**NADH dehydrogenase [ubiquinone] iron-sulfur protein 7, mitochondrial (NDUFS7) in Felis catus**

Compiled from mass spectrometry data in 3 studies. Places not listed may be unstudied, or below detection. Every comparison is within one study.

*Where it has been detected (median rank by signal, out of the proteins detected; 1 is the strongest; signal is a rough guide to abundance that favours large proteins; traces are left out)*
skeletal muscle; rank 390 of 2100 (1 study)
renal cortex; rank 820 of 2600 (1 study)
renal medulla; rank 1100 of 2400 (1 study)
oocytes; rank 1300 of 3200 (1 study)